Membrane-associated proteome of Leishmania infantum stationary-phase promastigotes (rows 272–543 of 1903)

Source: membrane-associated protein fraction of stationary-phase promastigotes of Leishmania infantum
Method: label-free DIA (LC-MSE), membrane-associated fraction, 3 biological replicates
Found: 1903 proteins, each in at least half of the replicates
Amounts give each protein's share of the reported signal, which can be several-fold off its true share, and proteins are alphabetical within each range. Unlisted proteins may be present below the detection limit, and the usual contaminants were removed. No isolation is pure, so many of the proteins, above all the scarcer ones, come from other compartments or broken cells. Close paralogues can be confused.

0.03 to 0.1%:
gene name	accession	protein
LinJ.01.0540	LinJ.01.0540:mRNA-p1	long-chain-fatty-acid-CoA ligase, putative
LinJ.03.0670	LinJ.03.0670:mRNA-p1	DEAD/DEAH box helicase, putative
LinJ.04.0010	LinJ.04.0010:mRNA-p1	calcium-translocating P-type ATPase
LinJ.06.0350	LinJ.06.0350:mRNA-p1	NAD(P)-dependent steroid dehydrogenase protein, putative
LinJ.07.0510	LinJ.07.0510:mRNA-p1	vacuolar-type Ca2+-ATPase, putative
LinJ.07.1210	LinJ.07.1210:mRNA-p1	cation-transporting ATPase, putative
LinJ.09.0820	LinJ.09.0820:mRNA-p1	oligopeptidase b
LinJ.09.0970	LinJ.09.0970:mRNA-p1	calmodulin, putative
LinJ.10.1250	LinJ.10.1250:mRNA-p1	Ras-related protein RabX1, putative
LinJ.11.1000	LinJ.11.1000:mRNA-p1	pyruvate phosphate dikinase, putative
LinJ.12.0620	LinJ.12.0620	cytochrome oxidase subunit IV, putative
LinJ.14.0680	LinJ.14.0680:mRNA-p1	fatty acid elongase, putative
LinJ.14.1450	LinJ.14.1450:mRNA-p1	myo-inositol-1-phosphate synthase
LinJ.17.0100	LinJ.17.0100:mRNA-p1	elongation factor 1-alpha
LinJ.17.0870	LinJ.17.0870:mRNA-p1	GMP reductase
LinJ.18.0010	LinJ.18.0010:mRNA-p1	kinetoplast polyadenylation/uridylation factor 1
LinJ.18.0690	LinJ.18.0690:mRNA-p1	citrate synthase, putative
LinJ.18.1380	LinJ.18.1380:mRNA-p1	60S ribosomal protein L34, putative
LinJ.20.1320	LinJ.20.1320:mRNA-p1	calpain-like cysteine peptidase, putative
LinJ.23.1910	LinJ.23.1910:mRNA-p1	V-type proton ATPase subunit a, putative
LinJ.25.1460	LinJ.25.1460:mRNA-p1	GTP-binding protein, putative
LinJ.25.2100	LinJ.25.2100:mRNA-p1	hypothetical protein, conserved
LinJ.25.2120	LinJ.25.2120:mRNA-p1	hypothetical protein, conserved
LinJ.25.2170	LinJ.25.2170:mRNA-p1	hypothetical protein, conserved
LinJ.28.1020	LinJ.28.1020:mRNA-p1	Mitochondrial import receptor subunit ATOM46, putative
LinJ.28.1540	LinJ.28.1540:mRNA-p1	DNA polymerase kappa, putative
LinJ.29.0790	LinJ.29.0790:mRNA-p1	heat shock protein 90, putative
LinJ.29.0950	LinJ.29.0950:mRNA-p1	ADP-ribosylation factor-like protein 3A, putative
LinJ.29.1880	LinJ.29.1880:mRNA-p1	paraflagellar rod protein 1D, putative
LinJ.31.3050	LinJ.31.3050:mRNA-p1	squalene synthase, putative
LinJ.31.3080	LinJ.31.3080:mRNA-p1	acetyl-CoA carboxylase
LinJ.32.1570	LinJ.32.1570:mRNA-p1	Metalloprotease M41 FtsH, putative
LinJ.34.0500	LinJ.34.0500:mRNA-p1	ion transporter, putative
LinJ.34.1510	LinJ.34.1510:mRNA-p1	d-isomer specific 2-hydroxyacid dehydrogenase- protein
LinJ.34.3690	LinJ.34.3690:mRNA-p1	dynein heavy chain, putative
LinJ.35.0770	LinJ.35.0770:mRNA-p1	proteasome activator protein pa26, putative
LinJ.35.1030	LinJ.35.1030:mRNA-p1	casein kinase, putative
LinJ.35.1420	LinJ.35.1420:mRNA-p1	threonyl-tRNA synthetase, putative
LinJ.35.1900	LinJ.35.1900:mRNA-p1	60S ribosomal protein L36, putative
LinJ.35.3840	LinJ.35.3840:mRNA-p1	60S ribosomal protein L23, putative
LinJ.35.4540	LinJ.35.4540:mRNA-p1	Co-chaperone protein P23
LinJ.36.3020	LinJ.36.3020:mRNA-p1	40S ribosomal protein S24e
LinJ.36.4180	LinJ.36.4180:mRNA-p1	ATP-dependent protease subunit HslV, putative
LinJ.36.4360	LinJ.36.4360:mRNA-p1	hypothetical protein, conserved
LmxM.01.0280	LmxM.01.0280.1-p1	pseudouridylate synthase-like protein
LmxM.01.0470	LmxM.01.0470.1-p1	fatty acyl CoA syntetase 1, putative
LmxM.01.0570	LmxM.01.0570.1-p1	tricarboxylate carrier, putative
LmxM.02.0240	LmxM.02.0240.1-p1	glycosyltransferase (GlcNAc), putative
LmxM.02.0670	LmxM.02.0670.1-p1	mitochondrial carrier protein, putative
LmxM.02.0710	LmxM.02.0710.1-p1	serine peptidase, putative
LmxM.03.0540	LmxM.03.0540.1-p1	serine peptidase, Clan SJ, family S16, putative
LmxM.03.0690	LmxM.03.0690.1-p1	DEAD/DEAH box helicase, putative
LmxM.04.0010	LmxM.04.0010.1-p1	organelle-type calcium ATPase
LmxM.04.0690	LmxM.04.0690.1-p1	axonemal dynein light chain, putative
LmxM.04.1160	LmxM.04.1160.1-p1	fructose-1,6-bisphosphatase, cytosolic, putative
LmxM.05.0100	LmxM.05.0100.1-p1	phosphoprotein phosphatase, putative
LmxM.05.0140	LmxM.05.0140.1-p1	nucleolar RNA helicase II, putative
LmxM.05.0520	LmxM.05.0520.1-p1	nuclear receptor binding factor-like protein
LmxM.05.1080	LmxM.05.1080.1-p1	Phosphatidylinositol 4-phosphate 5-kinase, putative
LmxM.06.0120	LmxM.06.0120.1-p1	cyclophilin
LmxM.06.0650	LmxM.06.0650.1-p1	lanosterol synthase, putative
LmxM.06.0880	LmxM.06.0880.1-p1	acyl-coenzyme a dehydrogenase, putative
LmxM.06.1050	LmxM.06.1050.1-p1	protein disulfide isomerase
LmxM.07.0220	LmxM.07.0220.1-p1	hypothetical protein, conserved
LmxM.07.0600	LmxM.07.0600.1-p1	electron transfer flavoprotein-ubiquinone oxidoreductase, putative
LmxM.07.0650	LmxM.07.0650.1-p1	vacuolar-type Ca2+-ATPase, putative
LmxM.07.0870	LmxM.07.0870.1-p1	splicing factor ptsr1-like protein
LmxM.07.1050	LmxM.07.1050.1-p1	cation-transporting ATPase, putative
LmxM.08.0030	LmxM.08.0030.1-p1	Qc-SNARE protein, putative
LmxM.08.0200	LmxM.08.0200.1-p1	Inositol phosphosphingolipids phospholipase C
LmxM.08.0960	LmxM.08.0960.1-p1	Dpy-30 motif containing protein, putative
LmxM.08.1110	LmxM.08.1110.1-p1	stress-induced protein sti1
LmxM.08_29.0820	LmxM.08_29.0820.1-p1	CPC cysteine peptidase, Clan CA, family C1, Cathepsin B-like
LmxM.08_29.1170	LmxM.08_29.1170.1-p1	hypothetical protein, conserved
LmxM.08_29.1600	LmxM.08_29.1600.1-p1	endomembrane protein 70, putative
LmxM.08_29.2120	LmxM.08_29.2120.1-p1	VIT family, putative
LmxM.08_29.2380	LmxM.08_29.2380.1-p1	kinesin, putative
LmxM.08_29.2630	LmxM.08_29.2630.1-p1	Present in the outer mitochondrial membrane proteome 24
LmxM.09.0010	LmxM.09.0010.1-p1	hypothetical protein, conserved
LmxM.09.0070	LmxM.09.0070.1-p1	RNA helicase, putative
LmxM.09.1320	LmxM.09.1320.1-p1	paraflagellar rod component, putative
LmxM.10.0290	LmxM.10.0290.1-p1	isocitrate dehydrogenase
LmxM.11.0480	LmxM.11.0480.1-p1	mRNA cap guanine-N7 methyltransferase, putative
LmxM.11.0580	LmxM.11.0580.1-p1	cytochrome b5, putative
LmxM.11.0760	LmxM.11.0760.1-p1	40S ribosomal protein S21, putative
LmxM.11.1160	LmxM.11.1160.1-p1	protein transport protein SEC31, putative
LmxM.12.0210	LinJ.12.0190	proteasome regulatory ATPase subunittcc1l8.3, putative
LmxM.12.0530	LmxM.12.0530.1-p1	glucose-6-phosphate isomerase
LmxM.12.0630	LmxM.12.0630.1-p1	alanine aminotransferase, putative
LmxM.13.0160	LmxM.13.0160.1-p1	protein kinase A regulatory subunit
LmxM.13.1090	LmxM.13.1090.1-p1	proteasome regulatory ATPase subunit 2, putative
LmxM.13.1520	LmxM.13.1520.1-p1	ATPase family associated with various cellular activities (AAA), putative
LmxM.13.1600	LmxM.13.1600.1-p1	hypothetical protein, conserved
LmxM.13.1680	LmxM.13.1680.1-p1	pyrroline-5-carboxylate reductase
LmxM.14.0660	LmxM.14.0660.1-p1	fatty acid elongase, putative
LmxM.14.0705	LmxM.14.0705.1-p1	fatty acid elongase, putative
LmxM.14.0930	LmxM.14.0930.1-p1	tc40 antigen-like
LmxM.14.0970	LmxM.14.0970.1-p1	hypothetical protein, conserved
LmxM.14.0990	LmxM.14.0990.1-p1	ADP/ATP mitochondrial carrier-like protein
LmxM.14.1320	LmxM.14.1320.1-p1	serine hydroxymethyltransferase, putative
LmxM.15.0275	LmxM.15.0275.1-p1	ribonucleoprotein p18, mitochondrial precursor, putative
LmxM.15.0970	LmxM.15.0970.1-p1	NAD/FAD dependent dehydrogenase, putative
LmxM.15.1380	LmxM.15.1380.1-p1	nucleolar RNA binding protein, putative
LmxM.15.1450	LmxM.15.1450.1-p1	proliferative cell nuclear antigen (PCNA), putative
LmxM.15.1481	LmxM.15.1481.1-p1	cAMP specific phosphodiesterase, putative
LmxM.16.0110	LmxM.16.0110.1-p1	Phosphotransferase enzyme family, putative
LmxM.16.1050	LmxM.16.1050.1-p1	Protein of unknown function (DUF3184), putative
LmxM.16.1230	LmxM.16.1230.1-p1	hypothetical protein, conserved
LmxM.17.0140	LmxM.17.0140.1-p1	peptidase t, putative
LmxM.17.0600	LmxM.17.0600.1-p1	P-type ATPase, putative
LmxM.17.0725	LmxM.17.0725.1-p1	GMP reductase
LmxM.17.0920	LmxM.17.0920.1-p1	ATP-dependent RNA helicase, putative
LmxM.18.0010	LmxM.18.0010.1-p1	kinetoplast polyadenylation/uridylation factor 1
LmxM.18.0270	LmxM.18.0270.1-p1	protein kinase, putative
LmxM.18.0620	LmxM.18.0620.1-p1	60S ribosomal protein L10a, putative
LmxM.18.0740	LmxM.18.0740.1-p1	Elongation factor Tu, mitochondrial, putative
LmxM.18.0890	LmxM.18.0890.1-p1	rab7 GTP binding protein, putative
LmxM.18.1370	LmxM.18.1370.1-p1	heat shock protein, putative
LmxM.18.1440	LmxM.18.1440.1-p1	EF-hand domain pair, putative
LmxM.19.1290	LmxM.19.1290.1-p1	SPFH domain / Band 7 family, putative
LmxM.19.1560	LmxM.19.1560.1-p1	inosine-5'-monophosphate dehydrogenase
LmxM.19.1590	LmxM.19.1590.1-p1	ATP-dependent zinc metallopeptidase
LmxM.20.0240	LmxM.20.0240.1-p1	transmembrane protein, putative
LmxM.20.1180	LmxM.20.1180.1-p1	calpain-like cysteine peptidase
LmxM.20.1400	LmxM.20.1400.1-p1	paralyzed flagella protein 16
LmxM.21.0380	LmxM.21.0380.1-p1	Protein of unknown function (DUF667), putative
LmxM.21.0800	LmxM.21.0800.1-p1	CCR4-NOT transcription complex subunit 1
LmxM.21.0825	LmxM.21.0825.1-p1	plectin, putative
LmxM.21.0980	LmxM.21.0980.1-p1	intraflagellar transport protein 172, putative
LmxM.21.1090	LmxM.21.1090.1-p1	T-complex protein 1, delta subunit, putative
LmxM.21.1770	LmxM.21.1770.1-p1	ATP synthase F1 subunit gamma protein, putative
LmxM.22.0770	LmxM.22.0770.1-p1	NADH-cytochrome b5 reductase, putative
LmxM.22.0990	LmxM.22.0990.1-p1	hypothetical protein, conserved
LmxM.22.1080	LmxM.22.1080.1-p1	hypothetical protein, conserved
LmxM.22.1330	LmxM.22.1330.1-p1	hypothetical protein, conserved
LmxM.22.1540	LmxM.22.1540.1-p1	alanyl-tRNA synthetase, putative
LmxM.23.0080	LmxM.23.0080.1-p1	hypothetical protein, conserved
LmxM.23.0200	LmxM.23.0200.1-p1	endoribonuclease L-PSP (pb5), putative
LmxM.23.0330	LmxM.23.0330.1-p1	hypothetical protein, conserved
LmxM.23.0380	LmxM.23.0380.1-p1	ATP-binding cassette protein subfamily G, member 5
LmxM.23.0710	LmxM.23.0710.1-p1	acetyl-CoA synthetase, putative
LmxM.23.1165	LmxM.23.1165.1-p1	coronin, putative
LmxM.23.1410	LmxM.23.1410.1-p1	succinate dehydrogenase and fumarate reductase iron-sulfur protein, putative
LmxM.23.1510	LmxM.23.1510.1-p1	V-type proton ATPase subunit a, putative
LmxM.24.0150	LmxM.24.0150.1-p1	glycosomal membrane like protein
LmxM.24.0720	LmxM.24.0720.1-p1	mitochondrial translocase subunit, putative
LmxM.24.0770	LmxM.24.0770.1-p1	malic enzyme, putative
LmxM.24.0850	LmxM.24.0850.1-p1	triosephosphate isomerase
LmxM.24.1250	LmxM.24.1250.1-p1	amastin-like surface protein-like protein
LmxM.24.1500	LmxM.24.1500.1-p1	IgE-dependent histamine-releasing factor, putative
LmxM.24.2110	LmxM.24.2110.1-p1	3-hydroxy-3-methylglutaryl-CoA synthase, putative
LmxM.25.0530	LmxM.25.0530.1-p1	ABC transporter, mitochondrial, putative
LmxM.25.0590	LmxM.25.0590.1-p1	hypothetical protein, conserved
LmxM.25.0750	LmxM.25.0750.1-p1	protein phosphatase, putative
LmxM.25.0980	LmxM.25.0980.1-p1	dynein heavy chain, putative
LmxM.25.1130	LmxM.25.1130.1-p1	cytochrome oxidase subunit VII
LmxM.25.1790	LmxM.25.1790.1-p1	hypothetical protein, conserved
LmxM.26.0810	LmxM.26.0810.1-p1	type II (glutathione peroxidase-like) tryparedoxin peroxidase
LmxM.26.1240	LmxM.26.1240.1-p1	heat shock protein 70-related protein
LmxM.26.1550	LmxM.26.1550.1-p1	trifunctional enzyme alpha subunit, mitochondrial precursor-like protein
LmxM.26.1630	LmxM.26.1630.1-p1	40S ribosomal protein S33, putative
LmxM.27.0180	LmxM.27.0180.1-p1	hypothetical protein, conserved
LmxM.27.0210	LmxM.27.0210.1-p1	Vacuolar iron transporter 1, putative
LmxM.27.0380	LmxM.27.0380.1-p1	Nuclear pore complex protein 158
LmxM.27.0420	LmxM.27.0420.1-p1	ribokinase, putative
LmxM.27.0510	LmxM.27.0510.1-p1	cysteine peptidase, Clan CA, family C2, putative
LmxM.27.0840	LmxM.27.0840.1-p1	hypothetical protein, conserved
LmxM.27.0970	LmxM.27.0970.1-p1	ABC transporter, putative
LmxM.27.1260	LmxM.27.1260.1-p1	T-complex protein 1, beta subunit, putative
LmxM.27.1380	LmxM.27.1380.1-p1	60S acidic ribosomal protein P0, putative
LmxM.27.2031	LmxM.27.2031.1-p1	branched-chain amino acid aminotransferase, putative
LmxM.27.2090	LmxM.27.2090.1-p1	hypothetical protein, conserved
LmxM.28.0110	LmxM.28.0110.1-p1	proteasome beta 3 subunit, putative
LmxM.28.0240	LmxM.28.0240.1-p1	glycerol-3-phosphate dehydrogenase, putative
LmxM.28.0570	LmxM.28.0570.1-p1	major surface protease gp63, putative
LmxM.28.1530	LmxM.28.1530.1-p1	DEAD box RNA helicase, putative
LmxM.28.1990	LmxM.28.1990.1-p1	Leucine-rich repeat protein 1, putative
LmxM.28.2160	LmxM.28.2160.1-p1	methyltransferase domain containing protein, putative
LmxM.28.2910	LmxM.28.2910.1-p1	glutamate dehydrogenase, putative
LmxM.29.0580	LmxM.29.0580.1-p1	AMP-binding enzyme, putative
LmxM.29.0870	LmxM.29.0870.1-p1	amastin-like surface protein-like protein
LmxM.29.0880	LmxM.29.0880.1-p1	adenosine kinase, putative
LmxM.29.1040	LmxM.29.1040.1-p1	succinate dehydrogenase subunit 7
LmxM.29.1590	LmxM.29.1590.1-p1	hypothetical protein, conserved
LmxM.29.2490	LmxM.29.2490.1-p1	heat shock 70-related protein 1, mitochondrial precursor, putative
LmxM.29.2850	LmxM.29.2850.1-p1	hypothetical protein, conserved
LmxM.29.2990	LmxM.29.2990.1-p1	Protein of unknown function (DUF2817), putative
LmxM.29.3390	LmxM.29.3390.1-p1	CAS/CSE/importin domain protein, putative
LmxM.29.3500	LmxM.29.3500.1-p1	S-adenosylmethionine synthetase
LmxM.29.3650	LmxM.29.3650.1-p1	ribosomal protein L15, putative
LmxM.29.3720	LmxM.29.3720.1-p1	60S acidic ribosomal protein P2, putative
LmxM.30.0010	LmxM.30.0010.1-p1	5-methyltetrahydropteroyltriglutamate--homocyst ei nemethyltransferase, putative
LmxM.30.1110	LmxM.30.1110.1-p1	emp24/gp25L/p24 family/GOLD, putative
LmxM.30.1220	LmxM.30.1220.1-p1	Pyrophosphate-energized vacuolar membrane proton pump 1, putative
LmxM.30.2250	LmxM.30.2250.1-p1	3,2-trans-enoyl-CoA isomerase, mitochondrial precursor, putative
LmxM.30.2330	LmxM.30.2330.1-p1	3,2-trans-enoyl-CoA isomerase, mitochondrial precursor, putative
LmxM.30.2390	LmxM.30.2390.1-p1	zinc transporter, putative
LmxM.30.2640	LmxM.30.2640.1-p1	2-oxoglutarate dehydrogenase, e3 component, lipoamidedehydrogenase-like protein
LmxM.30.3040	LmxM.30.3040.1-p1	hypothetical protein, conserved
LmxM.31.0270	LmxM.31.0270.1-p1	hypothetical protein, conserved
LmxM.31.0360	LmxM.31.0360.1-p1	hypothetical protein, conserved
LmxM.31.0370	LmxM.31.0370.1-p1	root hair defective 3 GTP-binding protein (RHD3), putative
LmxM.31.0750	LmxM.31.0750.1-p1	nuclear RNA binding domain
LmxM.31.1960	LmxM.31.1960.1-p1	1-acyl-sn-glycerol-3-phosphateacyltransferase-like protein, putative
LmxM.31.2020	LmxM.31.2020.1-p1	cop-coated vesicle membrane protein p24 precursor, putative
LmxM.31.3010	LmxM.31.3010.1-p1	leucine-rich repeat protein, putative
LmxM.31.3130	LmxM.31.3130.1-p1	ribosomal protein L3, putative
LmxM.31.3300	LmxM.31.3300.1-p1	chaperone protein DnaJ, putative
LmxM.31.3310	LmxM.31.3310.1-p1	dihydrolipoamide dehydrogenase, putative
LmxM.32.0610	LmxM.32.0610.1-p1	paraflagellar rod component, putative
LmxM.32.0830	LmxM.32.0830.1-p1	2,4-dienoyl-coa reductase fadh1, putative
LmxM.32.1200	LmxM.32.1200.1-p1	ATPase family associated with various cellular activities (AAA), putative
LmxM.32.1330	LmxM.32.1330.1-p1	glutamine aminotransferase, putative
LmxM.32.1530	LmxM.32.1530.1-p1	PRA1 family protein, putative
LmxM.32.1920	LmxM.32.1920.1-p1	Phosphate transport (Pho88), putative
LmxM.32.1955	LmxM.32.1955.1-p1	60S ribosomal protein L37
LmxM.32.2390	LmxM.32.2390.1-p1	heat shock protein, putative
LmxM.32.2860	LmxM.32.2860.1-p1	hypothetical protein, conserved
LmxM.32.3160	LmxM.32.3160.1-p1	hypothetical protein, conserved
LmxM.33.0160	LmxM.33.0160.1-p1	malate dehydrogenase, putative
LmxM.33.1415	LmxM.33.1415.1-p1	d-isomer specific 2-hydroxyacid dehydrogenase- like protein
LmxM.33.2390	LmxM.33.2390.1-p1	centrin, putative
LmxM.33.2420	LmxM.33.2420.1-p1	glycosyltransferase-like protein
LmxM.33.2540	LmxM.33.2540.1-p1	Coiled-coil and C2 domain-containing protein
LmxM.33.3100	LmxM.33.3100.1-p1	hypothetical protein, conserved
LmxM.33.3420	LmxM.33.3420.1-p1	metallo-beta-lactamase superfamily, putative
LmxM.33.3670	LmxM.33.3670.1-p1	vacuolar ATP synthase catalytic subunit A, putative
LmxM.34.0100	LmxM.34.0100.1-p1	ubiquinol-cytochrome c reductase complex 14kD subunit, putative
LmxM.34.0330	LmxM.34.0330.1-p1	short chain dehydrogenase, putative
LmxM.34.0700	LmxM.34.0700.1-p1	vacuolar ATP synthase subunit d, putative
LmxM.34.1220	LmxM.34.1220.1-p1	short chain dehydrogenase, putative
LmxM.34.1410	LmxM.34.1410.1-p1	threonyl-tRNA synthetase, putative
LmxM.34.1460	LmxM.34.1460.1-p1	hypothetical protein, conserved
LmxM.34.1830	LmxM.34.1830.1-p1	hypothetical protein, conserved
LmxM.34.1890	LmxM.34.1890.1-p1	60S ribosomal protein L5, putative
LmxM.34.2110	LmxM.34.2110.1-p1	hypothetical protein, conserved
LmxM.34.2150	LmxM.34.2150.1-p1	short chain dehydrogenase, putative
LmxM.34.2580	LmxM.34.2580.1-p1	hypothetical protein, conserved
LmxM.34.2740	LmxM.34.2740.1-p1	galactokinase-like protein
LmxM.34.2980	LmxM.34.2980.1-p1	chaperone protein DnaJ, putative
LmxM.34.3020	LmxM.34.3020.1-p1	phospholipase A2-like protein, putative
LmxM.34.3230	LmxM.34.3230.1-p1	cystathione gamma lyase, putative
LmxM.34.3340	LmxM.34.3340.1-p1	6-phosphogluconate dehydrogenase, decarboxylating, putative
LmxM.34.3770	LmxM.34.3770.1-p1	Enriched in surface-labeled proteome protein 9, putative
LmxM.34.4190	LmxM.34.4190.1-p1	hypothetical protein, conserved
LmxM.34.4300	LmxM.34.4300.1-p1	hypothetical protein, conserved
LmxM.34.4630	LmxM.34.4630.1-p1	chaperone protein DnaJ, putative
LmxM.34.4710	LmxM.34.4710.1-p1	Hsp70 protein, putative
LmxM.36.0360	LmxM.36.0360.1-p1	Integral membrane protein DUF106, putative
LmxM.36.0810	LmxM.36.0810.1-p1	hypothetical protein, conserved
LmxM.36.0950	LmxM.36.0950.1-p1	dynein heavy chain, putative
LmxM.36.1020	LmxM.36.1020.1-p1	hypothetical protein, conserved
LmxM.36.1140	LmxM.36.1140.1-p1	short chain 3-hydroxyacyl-CoA dehydrogenase, putative
LmxM.36.1180	LmxM.36.1180.1-p1	hypothetical protein, conserved
LmxM.36.1370	LmxM.36.1370.1-p1	Valosin-containing protein, putative
LmxM.36.1650	LmxM.36.1650.1-p1	proteasome subunit beta type-5, putative
LmxM.36.1750	LmxM.36.1750.1-p1	hypothetical protein, conserved
LmxM.36.1940	LmxM.36.1940.1-p1	inosine-guanosine transporter
LmxM.36.2020	LmxM.36.2020.1-p1	chaperonin HSP60, mitochondrial precursor
LmxM.36.2150	LmxM.36.2150.1-p1	transmembrane emp24 domain-containing protein
LmxM.36.2320	LmxM.36.2320.1-p1	glucokinase 1-like protein
LmxM.36.2660	LmxM.36.2660.1-p1	dihydrolipoamide acetyltransferase precursor, putative
LmxM.36.3070	LmxM.36.3070.1-p1	fibrillarin
LmxM.36.3210	LmxM.36.3210.1-p1	14-3-3 protein 1, putative
LmxM.36.3590	LmxM.36.3590.1-p1	cysteine synthase, putative
LmxM.36.4070	LmxM.36.4070.1-p1	phosphoglycerate mutase-like protein
LmxM.36.4420	LmxM.36.4420.1-p1	60S ribosomal protein L22, putative
LmxM.36.4780	LmxM.36.4780.1-p1	paraflagellar rod component, putative
LmxM.36.5130	LmxM.36.5130.1-p1	hypothetical protein, conserved
LmxM.36.5850	LmxM.36.5850.1-p1	flagellum targeting protein kharon1
LmxM.36.6910	LmxM.36.6910.1-p1	T-complex protein 1, theta subunit, putative
LmxM.36.6980	LmxM.36.6980.1-p1	eukaryotic translation initiation factor 3 subunit c